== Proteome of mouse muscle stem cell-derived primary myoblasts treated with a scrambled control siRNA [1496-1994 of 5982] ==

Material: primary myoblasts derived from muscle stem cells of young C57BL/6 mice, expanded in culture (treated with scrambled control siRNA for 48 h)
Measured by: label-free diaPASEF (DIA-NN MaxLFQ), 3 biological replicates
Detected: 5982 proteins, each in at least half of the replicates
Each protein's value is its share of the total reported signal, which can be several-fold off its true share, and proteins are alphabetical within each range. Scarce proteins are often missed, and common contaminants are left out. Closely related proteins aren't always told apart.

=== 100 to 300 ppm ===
Aco1 Cytoplasmic aconitate hydratase
Acot13 Acyl-coenzyme A thioesterase 13
Adarb1 Double-stranded RNA-specific editase 1
Agps Alkyldihydroxyacetonephosphate synthase, peroxisomal
Ahsa1 Activator of 90 kDa heat shock protein ATPase homolog 1
Akt1 RAC-alpha serine/threonine-protein kinase
Armc1 Armadillo repeat-containing protein 1
Arpp19 cAMP-regulated phosphoprotein 19
Atp6v1b2 V-type proton ATPase subunit B, brain isoform
Babam2 BRISC and BRCA1-A complex member 2
Baz1b Tyrosine-protein kinase BAZ1B
Bcas2 Pre-mRNA-splicing factor SPF27
Blvrb Flavin reductase (NADPH)
Bop1 Ribosome biogenesis protein BOP1
Casq2 Calsequestrin-2
Cavin2 Caveolae-associated protein 2
Cbx1 Chromobox protein homolog 1
Cdc34 Ubiquitin-conjugating enzyme E2 R1
Cdk2 Cyclin-dependent kinase 2
Cfdp1 Craniofacial development protein 1
Chchd3 MICOS complex subunit Mic19
Cherp Calcium homeostasis endoplasmic reticulum protein
Chmp5 Charged multivesicular body protein 5
Ckap5 Cytoskeleton associated protein 5
Clpp ATP-dependent Clp protease proteolytic subunit, mitochondrial
Coasy Bifunctional coenzyme A synthase
Cpped1 Serine/threonine-protein phosphatase CPPED1
Crkl Crk-like protein
Cul1 Cullin-1
Dclk1 Serine/threonine-protein kinase DCLK1
Dctn3 Dynactin subunit 3
Ddt D-dopachrome decarboxylase
Ddx42 ATP-dependent RNA helicase DDX42
Elp3 Elongator complex protein 3
Faf2 FAS-associated factor 2
FAM120A Constitutive coactivator of PPAR-gamma-like protein 1
Fam162a Protein FAM162A
Fech Ferrochelatase, mitochondrial
Fkbp9 Peptidyl-prolyl cis-trans isomerase FKBP9
Gar1 H/ACA ribonucleoprotein complex subunit 1
Gkap1 G kinase-anchoring protein 1
Glipr2 Golgi-associated plant pathogenesis-related protein 1
Gnpnat1 Glucosamine 6-phosphate N-acetyltransferase
Gpx4 Phospholipid hydroperoxide glutathione peroxidase GPX4
Gsk3b Glycogen synthase kinase-3 beta
Gstm5 Glutathione S-transferase Mu 5
Gtpbp1 GTP-binding protein 1
Hspa4l Heat shock 70 kDa protein 4L
Hspbp1 Hsp70-binding protein 1
Huwe1 E3 ubiquitin-protein ligase HUWE1
Ivd Isovaleryl-CoA dehydrogenase, mitochondrial
Jsrp1 Junctional sarcoplasmic reticulum protein 1
Kif11 Kinesin-like protein KIF11
Lamb1 Laminin B1
Lamtor1 Ragulator complex protein LAMTOR1
Lamtor2 Ragulator complex protein LAMTOR2
Las1l Ribosomal biogenesis protein LAS1L
Lig1 DNA ligase 1
Lman2 Vesicular integral-membrane protein VIP36
Lmnb2 Lamin-B2
Luc7l3 Luc7-like protein 3
Macf1 Microtubule-actin cross-linking factor 1, isoforms 1/2/3/4
Mcrip1 Mapk-regulated corepressor-interacting protein 1
Mfge8 Lactadherin
Mix23 Protein MIX23
Mpi Mannose-6-phosphate isomerase
Mrpl11 Large ribosomal subunit protein uL11m
Mrpl23 Large ribosomal subunit protein uL23m
Mrpl27 Large ribosomal subunit protein bL27m
Mrpl53 Large ribosomal subunit protein mL53
Mrps23 Small ribosomal subunit protein mS23
Mrps27 Small ribosomal subunit protein mS27
Mt2 Metallothionein-2
Mtch2 Mitochondrial carrier homolog 2
Mybph Myosin-binding protein H
Myo5a Unconventional myosin-Va
Nae1 NEDD8-activating enzyme E1 regulatory subunit
Ncln BOS complex subunit NCLN
Ncstn Nicastrin
Ndufa5 NADH dehydrogenase [ubiquinone] 1 alpha subcomplex subunit 5
Ndufb1 NADH dehydrogenase [ubiquinone] 1 beta subcomplex subunit 1
Ndufs6 NADH dehydrogenase [ubiquinone] iron-sulfur protein 6, mitochondrial
Nisch Nischarin
Nit1 Deaminated glutathione amidase
Nit2 Omega-amidase NIT2
Nomo1 BOS complex subunit NOMO1
Notch2 Neurogenic locus notch homolog protein 2
Nploc4 Nuclear protein localization protein 4 homolog
Npm3 Nucleoplasmin-3
Nrbp1 Nuclear receptor-binding protein
Nup205 Nucleoporin 205
Nup62 Nuclear pore glycoprotein p62
Obsl1 Obscurin-like protein 1
Ogt UDP-N-acetylglucosamine--peptide N-acetylglucosaminyltransferase 110 kDa subunit
Pak3 Serine/threonine-protein kinase PAK 3
Pakap PALM2-AKAP2 fusion protein
Palld Palladin
Pdcd4 Programmed cell death protein 4
Pdlim5 PDZ and LIM domain protein 5
Pex5 Peroxisomal targeting signal 1 receptor
Pfkl ATP-dependent 6-phosphofructokinase, liver type
Pfkm ATP-dependent 6-phosphofructokinase, muscle type
Pgam2 Phosphoglycerate mutase 2
Plcb3 1-phosphatidylinositol 4,5-bisphosphate phosphodiesterase beta-3
Plin2 Perilipin-2
Plrg1 Pleiotropic regulator 1
Polr2b DNA-directed RNA polymerase II subunit RPB2
Polr2g DNA-directed RNA polymerase II subunit RPB7
Ppfibp1 Liprin-beta-1
Ppp2r5c Serine/threonine-protein phosphatase 2A 56 kDa regulatory subunit gamma isoform
Ppp4r1 Serine/threonine-protein phosphatase 4 regulatory subunit 1
Prkar2a cAMP-dependent protein kinase type II-alpha regulatory subunit
Prpf6 Pre-mRNA-processing factor 6
Psme2 Proteasome activator complex subunit 2
Ptbp3 Polypyrimidine tract-binding protein 3
Ptges2 Prostaglandin E synthase 2
Ptk7 Inactive tyrosine-protein kinase 7
Ptrh2 Peptidyl-tRNA hydrolase 2, mitochondrial
Pum3 Pumilio homolog 3
Rab34 Ras-related protein Rab-34
Rad50 DNA repair protein RAD50
Rap1b/Rap1a Ras-related protein Rap-1b
Rbm25 RNA-binding protein 25
Rhoc Rho-related GTP-binding protein RhoC
Ric8a Chaperone Ric-8A
Rnf7 RING-box protein 2
Rnmt mRNA cap guanine-N(7) methyltransferase
Rpa1 Replication protein A 70 kDa DNA-binding subunit
Rpl22l1 Ribosomal protein eL22-like 1
Rraga Ras-related GTP-binding protein A
Rrm1 Ribonucleoside-diphosphate reductase large subunit
Rrp15 RRP15-like protein
Rrs1 Ribosome biogenesis regulatory protein homolog
Samhd1 Deoxynucleoside triphosphate triphosphohydrolase SAMHD1
Scrn1 Secernin-1
Selenof Selenoprotein F
Slc25a11 Mitochondrial 2-oxoglutarate/malate carrier protein
Smarcc1 SWI/SNF complex subunit SMARCC1
Smarcd3 SWI/SNF-related matrix-associated actin-dependent regulator of chromatin subfamily D member 3
Smc4 Structural maintenance of chromosomes protein 4
Smg1 Serine/threonine-protein kinase SMG1
Snrpb2 U2 small nuclear ribonucleoprotein B''
Spr Sepiapterin reductase
Sri Sorcin
Stx5 Syntaxin-5
Sub1 Activated RNA polymerase II transcriptional coactivator p15
Surf6 Surfeit locus protein 6
Sympk Symplekin
Taco1 Translational activator of cytochrome c oxidase 1
Tbc1d15 TBC1 domain family member 15
Tbcb Tubulin-folding cofactor B
Tbcd Tubulin-specific chaperone D
Thoc2 THO complex subunit 2
Tial1 Nucleolysin TIAR
Timm10 Mitochondrial import inner membrane translocase subunit Tim10
Timm8b Mitochondrial import inner membrane translocase subunit Tim8 B
Tiprl TIP41-like protein
Tmx4 Thioredoxin-related transmembrane protein 4
Tsr1 Pre-rRNA-processing protein TSR1 homolog
Txndc9 Thioredoxin domain-containing protein 9
Uap1 UDP-N-acetylhexosamine pyrophosphorylase
Uba5 Ubiquitin-like modifier-activating enzyme 5
Ubr4 E3 ubiquitin-protein ligase UBR4
Usp7 Ubiquitin carboxyl-terminal hydrolase 7
Utrn Utrophin
Vapb Vesicle-associated membrane protein-associated protein B
Wbp11 WW domain-binding protein 11
Wfs1 Wolframin
Yipf5 Protein YIPF5
Ykt6 Synaptobrevin homolog YKT6

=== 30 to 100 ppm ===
Aamp Angio-associated migratory protein
Aarsd1 Alanyl-tRNA editing protein Aarsd1
Abi1 Abl interactor 1
Acaa2 3-ketoacyl-CoA thiolase, mitochondrial
Acad8 Isobutyryl-CoA dehydrogenase, mitochondrial
Acad9 Complex I assembly factor ACAD9, mitochondrial
Acat2 Acetyl-CoA acetyltransferase, cytosolic
Acsl4 Long-chain-fatty-acid--CoA ligase 4
Actbl2 Beta-actin-like protein 2
Actr1b Beta-centractin
Ado 2-aminoethanethiol dioxygenase
Adprh ADP-ribosylhydrolase ARH1
Ago2 Protein argonaute-2
Aip AH receptor-interacting protein
Akap12 A kinase anchor protein 12
Akr1b7 Aldo-keto reductase family 1 member B7
Akr7a2 Aflatoxin B1 aldehyde reductase member 2
Akt1s1 Proline-rich AKT1 substrate 1
Anapc4 Anaphase-promoting complex subunit 4
Ap2s1 AP-2 complex subunit sigma
Apeh Acylamino-acid-releasing enzyme
Arf6 ADP-ribosylation factor 6
Arfgap1 ADP-ribosylation factor GTPase-activating protein 1
Arhgap17 Rho GTPase-activating protein 17
Arhgap22 Rho GTPase-activating protein 22
Arih1 E3 ubiquitin-protein ligase ARIH1
Arl2 ADP-ribosylation factor-like protein 2
Arl6ip1 ADP-ribosylation factor-like protein 6-interacting protein 1
Armcx3 Armadillo repeat-containing X-linked protein 3
Ash2l Set1/Ash2 histone methyltransferase complex subunit ASH2
Asph Aspartyl/asparaginyl beta-hydroxylase
Baz2a Bromodomain adjacent to zinc finger domain, 2A
Bcap31 B-cell receptor-associated protein 31
Bcar1 Breast cancer anti-estrogen resistance protein 1
Brox BRO1 domain-containing protein BROX
Camk2g Calcium/calmodulin-dependent protein kinase type II subunit gamma
Capn1 Calpain-1 catalytic subunit
Carm1 Histone-arginine methyltransferase CARM1
Ccar2 Cell cycle and apoptosis regulator protein 2
Cd63 CD63 antigen
Cdc73 Parafibromin
Cdk6 Cyclin-dependent kinase 6
Cep170 Centrosomal protein of 170 kDa
Chmp3 Charged multivesicular body protein 3
Chmp4b Charged multivesicular body protein 4b
Clcn5 H(+)/Cl(-) exchange transporter 5
Cndp2 Cytosolic non-specific dipeptidase
Cnot1 CCR4-NOT transcription complex subunit 1
Coa3 Cytochrome c oxidase assembly factor 3 homolog, mitochondrial
Cobll1 Cordon-bleu protein-like 1
Colgalt1 Procollagen galactosyltransferase 1
Commd10 COMM domain-containing protein 10
Commd3 COMM domain-containing protein 3
Cops6 COP9 signalosome complex subunit 6
Cops8 COP9 signalosome complex subunit 8
Cox7a2 Cytochrome c oxidase subunit 7A2, mitochondrial
Cpne2 Copine-2
Cpox Oxygen-dependent coproporphyrinogen-III oxidase, mitochondrial
Cpt1a Carnitine O-palmitoyltransferase 1, liver isoform
Creld2 Protein disulfide isomerase Creld2
Crnkl1 Crooked neck-like protein 1
Csnk1a1 Casein kinase I isoform alpha
Csnk1d/Csnk1e Casein kinase I isoform delta
Cstf2t Cleavage stimulation factor subunit 2 tau variant
Cul2 Cullin-2
Cul5 Cullin-5
Cyb5a Cytochrome b5
Dbnl Drebrin-like protein
Dcaf7 DDB1- and CUL4-associated factor 7
Dcps m7GpppX diphosphatase
Ddx50 ATP-dependent RNA helicase DDX50
Ddx54 ATP-dependent RNA helicase DDX54
Dhrs7b Dehydrogenase/reductase SDR family member 7B
Dido1 Death-inducer obliterator 1
Dnajb11 DnaJ homolog subfamily B member 11
Dnajc10 DnaJ homolog subfamily C member 10
Dnajc11 DnaJ homolog subfamily C member 11
Dnajc13 DnaJ heat shock protein family (Hsp40) member C13
Dnajc2 DnaJ homolog subfamily C member 2
Dr1 Protein Dr1
Dusp3 Dual specificity protein phosphatase 3
Efl1 Elongation factor-like GTPase 1
Ehmt2 Histone-lysine N-methyltransferase EHMT2
Eif2b5 Translation initiation factor eIF2B subunit epsilon
Emc1 ER membrane protein complex subunit 1
Emc7 Endoplasmic reticulum membrane protein complex subunit 7
Emc8 ER membrane protein complex subunit 8
Emg1 Ribosomal RNA small subunit methyltransferase NEP1
Enah Protein enabled homolog
Epb41l2 Band 4.1-like protein 2
Epdr1 Mammalian ependymin-related protein 1
Epha2 Ephrin type-A receptor 2
Erlin2 Erlin-2
Erp44 Endoplasmic reticulum resident protein 44
Ethe1 Persulfide dioxygenase ETHE1, mitochondrial
Exosc6 Exosome complex component MTR3
F13b Coagulation factor XIII B chain
Fam136a Protein FAM136A
Fbxo30 F-box only protein 30
Fbxw8 F-box/WD repeat-containing protein 8
Fhl1 Four and a half LIM domains protein 1
Fhl3 Four and a half LIM domains protein 3
Fkbp2 Peptidyl-prolyl cis-trans isomerase FKBP2
Flot2 Flotillin-2
Fosl1 Fos-related antigen 1
Fto Alpha-ketoglutarate-dependent dioxygenase FTO
Gapvd1 GTPase-activating protein and VPS9 domain-containing protein 1
Gatm Glycine amidinotransferase, mitochondrial
Glyr1 Cytokine-like nuclear factor N-PAC
Gna11 Guanine nucleotide-binding protein subunit alpha-11
Gnl1 Guanine nucleotide-binding protein-like 1
Gorasp2 Golgi reassembly-stacking protein 2
Grb2 Growth factor receptor-bound protein 2
Grn Progranulin
Hdac2 Histone deacetylase 2
Heatr3 HEAT repeat-containing protein 3
Hectd1 E3 ubiquitin-protein ligase HECTD1
Hmox1 Heme oxygenase 1
Hs2st1 Heparan sulfate 2-O-sulfotransferase 1
Hspa1l/Hspa1a/Hspa1b Heat shock 70 kDa protein 1-like
Ifi211/Ifi205a Interferon-activable protein 211
Imp4 U3 small nucleolar ribonucleoprotein protein IMP4
Kank2 KN motif and ankyrin repeat domain-containing protein 2
Kdm1a Lysine-specific histone demethylase 1A
Kif2c Kinesin-like protein KIF2C
Klhl41 Kelch-like protein 41
Lactb2 Endoribonuclease LACTB2
Lbh Protein LBH
Lpgat1 Lysophosphatidylglycerol acyltransferase 1
Lpin3 Phosphatidate phosphatase LPIN3
Lum Lumican
Mad2l1 Mitotic spindle assembly checkpoint protein MAD2A
Man2c1 Alpha-mannosidase 2C1
Map2k3 Dual specificity mitogen-activated protein kinase kinase 3
Map3k20 Mitogen-activated protein kinase kinase kinase 20
Marchf5 E3 ubiquitin-protein ligase MARCHF5
Marcks Myristoylated alanine-rich C-kinase substrate
Mavs Mitochondrial antiviral-signaling protein
Mcrs1 Microspherule protein 1
Mdn1 Midasin
Med7 Mediator of RNA polymerase II transcription subunit 7
Mfap1a/Mfap1b Microfibrillar-associated protein 1A
Minpp1 Multiple inositol polyphosphate phosphatase 1
Mrpl10 Large ribosomal subunit protein uL10m
Mrpl24 Large ribosomal subunit protein uL24m
Mrpl28 Large ribosomal subunit protein bL28m
Mrpl38 Large ribosomal subunit protein mL38
Mrpl39 Large ribosomal subunit protein mL39
Mrpl47 Large ribosomal subunit protein uL29m
Mrps11 Small ribosomal subunit protein uS11m
Mrps26 Small ribosomal subunit protein mS26
Mrps35 Mitochondrial ribosomal protein S35
Msh2 DNA mismatch repair protein Msh2
Mta2 Metastasis-associated protein MTA2
Mtch1 Mitochondrial carrier homolog 1
Mug2/Mug1 Murinoglobulin-2
Mycbp c-Myc-binding protein
Myh7 Myosin-7
Myo1e Unconventional myosin-Ie
Myod1 Myoblast determination protein 1
Napa Alpha-soluble NSF attachment protein
Nat10 RNA cytidine acetyltransferase
Nbea Neurobeachin
Ncbp2 Nuclear cap-binding protein subunit 2
Nckap1 Nck-associated protein 1
Ndufa6 NADH dehydrogenase [ubiquinone] 1 alpha subcomplex subunit 6
Ndufa7 NADH dehydrogenase [ubiquinone] 1 alpha subcomplex subunit 7
Ndufv2 NADH dehydrogenase [ubiquinone] flavoprotein 2, mitochondrial
Nhp2 H/ACA ribonucleoprotein complex subunit 2
Nid1 Nidogen-1
Nipsnap1 Protein NipSnap homolog 1
Nipsnap2 Protein NipSnap homolog 2
Nme4 Nucleoside diphosphate kinase, mitochondrial
Nol10 Nucleolar protein 10
Nop10 H/ACA ribonucleoprotein complex subunit 3
Npc1 NPC intracellular cholesterol transporter 1
Nptn Neuroplastin
Nrf1 Nuclear respiratory factor 1
Nsa2 Ribosome biogenesis protein NSA2 homolog
Nt5c 5'(3')-deoxyribonucleotidase, cytosolic type
Nt5c2 Cytosolic purine 5'-nucleotidase
Nubp1 Cytosolic Fe-S cluster assembly factor NUBP1
Nudt5 ADP-sugar pyrophosphatase
Nup153 Nuclear pore complex protein Nup153
Nup155 Nuclear pore complex protein Nup155
Nup188 Nucleoporin NUP188
Nup85 Nuclear pore complex protein Nup85
Ostf1 Osteoclast-stimulating factor 1
Oxr1 Oxidation resistance protein 1
P4ha1 Prolyl 4-hydroxylase subunit alpha-1
Paip1 Polyadenylate binding protein-interacting protein 1
Pbxip1 Pre-B-cell leukemia transcription factor-interacting protein 1
Pcyox1 Prenylcysteine oxidase 1
Pcyox1l Prenylcysteine oxidase 1-like
Pdcd11 Protein RRP5 homolog
Pdcl3 Phosducin-like protein 3
Pdp1 [Pyruvate dehydrogenase [acetyl-transferring]]-phosphatase 1, mitochondrial
Pds5b Sister chromatid cohesion protein PDS5 homolog B
Pdxdc1 Pyridoxal-dependent decarboxylase domain-containing protein 1
Pef1 Peflin
Pfdn5 Prefoldin subunit 5
Pfn2 Profilin-2
Pgam5 Serine/threonine-protein phosphatase PGAM5, mitochondrial
Pgp Glycerol-3-phosphate phosphatase
Pgs1 CDP-diacylglycerol--glycerol-3-phosphate 3-phosphatidyltransferase, mitochondrial
Phpt1 14 kDa phosphohistidine phosphatase
Pigs GPI-anchor transamidase component PIGS
Pld3 5'-3' exonuclease PLD3
Plp2 Proteolipid protein 2
Pml Protein PML
Pmpcb Mitochondrial-processing peptidase subunit beta
Pno1 RNA-binding protein PNO1
Pnpt1 Polyribonucleotide nucleotidyltransferase 1, mitochondrial
Pofut1 GDP-fucose protein O-fucosyltransferase 1
Polr2a DNA-directed RNA polymerase II subunit RPB1
Polr2c DNA-directed RNA polymerase II subunit RPB3
Polr2h DNA-directed RNA polymerases I, II, and III subunit RPABC3
Pon3 Serum paraoxonase/lactonase 3
Ppm1a Protein phosphatase 1A
Ppp3ca/Ppp3cb Protein phosphatase 3 catalytic subunit alpha
Ppp5c Serine/threonine-protein phosphatase 5
Ppp6c Serine/threonine-protein phosphatase 6 catalytic subunit
Praf2 PRA1 family protein 2
Prkab1 5'-AMP-activated protein kinase subunit beta-1
Prkaca/Prkacb cAMP-dependent protein kinase catalytic subunit alpha
Prpf38b Pre-mRNA-splicing factor 38B
Prpf4 U4/U6 small nuclear ribonucleoprotein Prp4
Prrc2c Protein PRRC2C
Psmd10 26S proteasome non-ATPase regulatory subunit 10
Psmd8 26S proteasome non-ATPase regulatory subunit 8
Psme1 Proteasome activator complex subunit 1
Psmg2 Proteasome assembly chaperone 2
Ptcd3 Small ribosomal subunit protein mS39
Ptgs1 Prostaglandin G/H synthase 1
Ptpa Serine/threonine-protein phosphatase 2A activator
Ptpn23 Tyrosine-protein phosphatase non-receptor type 23
Pts 6-pyruvoyl tetrahydrobiopterin synthase
Pttg1ip Pituitary tumor-transforming gene 1 protein-interacting protein
Pwp2 Periodic tryptophan protein 2 homolog
Rab5a Ras-related protein Rab-5A
Rabl6 Rab-like protein 6
Rae1 mRNA export factor
Rbm17 Splicing factor 45
Rbm22 Pre-mRNA-splicing factor RBM22
Rbpms2 RNA-binding protein with multiple splicing 2
Rcl1 RNA 3'-terminal phosphate cyclase-like protein
Rex1bd Required for excision 1-B domain-containing protein
Rfc5 Replication factor C subunit 5
Rhot1 Mitochondrial Rho GTPase 1
Rnf213 E3 ubiquitin-protein ligase RNF213
RO60 RNA-binding protein Ro60
Rpp30 Ribonuclease P protein subunit p30
Rprd1b Regulation of nuclear pre-mRNA domain-containing protein 1B
Rras2 Ras-related protein R-Ras2
Rtn3 Reticulon-3
Sap18b Histone deacetylase complex subunit SAP18
Sar1b Small COPII coat GTPase SAR1B
Sbds Ribosome maturation protein SBDS
Scamp3 Secretory carrier-associated membrane protein 3
Sec24b SEC24 homolog B, COPII coat complex component
Seh1l Nucleoporin SEH1
Septin10 Septin-10
Setd3 Actin-histidine N-methyltransferase
Sgpl1 Sphingosine-1-phosphate lyase 1
Sh3gl1 Endophilin-A2
Sh3kbp1 SH3 domain-containing kinase-binding protein 1
Skic2 Superkiller complex protein 2
Skic8 Superkiller complex protein 8
Sltm SAFB-like transcription modulator
Smad2/Smad3 Mothers against decapentaplegic homolog 2
Smarca4 SWI/SNF-related matrix-associated actin-dependent regulator of chromatin subfamily A member 4
Snw1 SNW domain-containing protein 1
Snx12 Sorting nexin-12
Snx17 Sorting nexin-17
Snx18 Sorting nexin
Snx2 Sorting nexin-2
Snx4 Sorting nexin-4
Sorcs2 VPS10 domain-containing receptor SorCS2
Spcs1 Signal peptidase complex subunit 1
Spryd4 SPRY domain-containing protein 4
Sqor Sulfide:quinone oxidoreductase, mitochondrial
Srbd1 S1 RNA-binding domain-containing protein 1
Srpra Signal recognition particle receptor subunit alpha
Srsf5 Serine/arginine-rich splicing factor 5
Stambpl1 AMSH-like protease
Stub1 E3 ubiquitin-protein ligase CHIP
Stx12 Syntaxin-12
Stxbp1 Syntaxin-binding protein 1
Sugt1 Protein SGT1 homolog
Supt16h FACT complex subunit SPT16
Swi5 DNA repair protein SWI5 homolog
Tamm41 Phosphatidate cytidylyltransferase, mitochondrial
Tbcc Tubulin-specific chaperone C
Thoc3 THO complex subunit 3
Tm9sf4 Transmembrane 9 superfamily member 4
Tmlhe Trimethyllysine dioxygenase, mitochondrial
Tmtc3 Protein O-mannosyl-transferase TMTC3
Tnnc1 Troponin C, slow skeletal and cardiac muscles
Tom1l2 TOM1-like protein 2
Tomm6 Mitochondrial import receptor subunit TOM6 homolog
Trappc8 Trafficking protein particle complex 8
Trim16 Tripartite motif-containing protein 16
Trim33 E3 ubiquitin-protein ligase TRIM33
Trip12 E3 ubiquitin-protein ligase TRIP12
Tsfm Elongation factor Ts, mitochondrial
Tsnax Translin-associated protein X
Uba6 Ubiquitin-like modifier-activating enzyme 6
Ube2g2 Ubiquitin-conjugating enzyme E2 G2
Ube2r2 Ubiquitin-conjugating enzyme E2 R2
Ube2v2 Ubiquitin-conjugating enzyme E2 variant 2
Ube2z Ubiquitin-conjugating enzyme E2 Z
Ubfd1 Ubiquitin domain-containing protein UBFD1
Ubqln2 Ubiquilin-2
Ubr3 E3 ubiquitin-protein ligase UBR3
Ubtf Upstream binding transcription factor, RNA polymerase I
Usp19 Ubiquitin carboxyl-terminal hydrolase 19
Usp4 Ubiquitin carboxyl-terminal hydrolase 4
Usp47 Ubiquitin carboxyl-terminal hydrolase 47
Utp20 Small subunit processome component 20 homolog
Vps4b Vacuolar protein sorting-associated protein 4B
Wdr12 Ribosome biogenesis protein WDR12
Wdr18 WD repeat-containing protein 18
Wdr5 WD repeat-containing protein 5
Wiz Widely-interspaced zinc finger motifs
Xab2 Pre-mRNA-splicing factor SYF1
Yars2 Tyrosine--tRNA ligase, mitochondrial
Zc2hc1a Zinc finger C2HC domain-containing protein 1A
Zfpl1 Zinc finger protein-like 1
Zpr1 Zinc finger protein ZPR1